# Ote (Otefin) in Drosophila melanogaster

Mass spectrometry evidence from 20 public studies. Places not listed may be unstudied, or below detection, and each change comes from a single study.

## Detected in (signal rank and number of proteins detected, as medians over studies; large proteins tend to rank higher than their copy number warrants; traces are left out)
• embryo; no. 300 of 1600 (1 study)
• S2R+ cells; no. 810 of 4200 (1 study)
• prepupa; no. 1200 of 6900 (1 study)
• testis; no. 1200 of 5700 (1 study)
• S2 cells (Drosophila melanogaster with Cricket paralysis virus); no. 750 of 1400 (1 study)
• S2 cells; no. 760 of 1400 (1 study)
• head; no. 1700 of 4600 (4 studies, 410 to 2400)
• whole body; no. 2500 of 4900 (2 studies, 1600 to 3500)
• larva; no. 2600 of 5100 (2 studies, 2000 to 3300)

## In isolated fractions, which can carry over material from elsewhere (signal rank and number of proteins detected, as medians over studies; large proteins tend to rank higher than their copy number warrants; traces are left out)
• ovarian somatic cells, chromatin; no. 39 of 690 (1 study)
• embryo, nucleus; no. 110 of 3600 (1 study)
• L2-4 cells, final pellet; no. 130 of 3300 (1 study)
• Kc167 cells, nucleus; no. 320 of 3600 (1 study)
• L2-4 cells, chromatin; no. 430 of 3400 (1 study)
• S2 cells, lipid droplets; no. 480 of 4100 (1 study)
• L2-4 cells, soluble nuclear extract; no. 510 of 3800 (1 study)
• embryo, nuclear matrix; no. 350 of 1300 (1 study)
• L2-4 cells, membranes; no. 760 of 3900 (1 study)

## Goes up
• P. entomophila infection (16 h) vs uninfected — dissected guts of adult female Drosophila melanogaster — 1.5x (n=5)
• POLγ exonuclease-deficient mtDNA mutator vs tamas wild-type control — whole third instar Drosophila melanogaster larvae — 1.5x (n=4)
• Fl(2)d knockdown vs lacZ control knockdown — Drosophila S2R+ cells — 1.6x (n=4)

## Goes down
• heterozygous atg2 mutation vs mtDNA mutator alone — whole third instar Drosophila melanogaster larvae — 1.5x (n=4)
• heterozygous dilp1 mutation vs mtDNA mutator alone — whole third instar Drosophila melanogaster larvae — 1.6x (n=4)
• heterozygous tim14 mutation vs mtDNA mutator alone — whole third instar Drosophila melanogaster larvae — 1.8x (n=4)

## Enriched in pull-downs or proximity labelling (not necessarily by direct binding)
• Vasa-GFP pull-down vs GFP alone — anti-GFP pull-downs from ovaries of transgenic Drosophila melanogaster flies — quantified only in Vasa (n=3)
• hangover-FLAG anti-FLAG IP vs untagged control anti-FLAG IP — nuclear extracts of Drosophila S2 cells — 3.5x (n=3)
• hangover-GFP anti-GFP IP vs untagged control anti-GFP IP — nuclear extracts of Drosophila S2 cells — quantified only in hangover-GFP IP (n=3)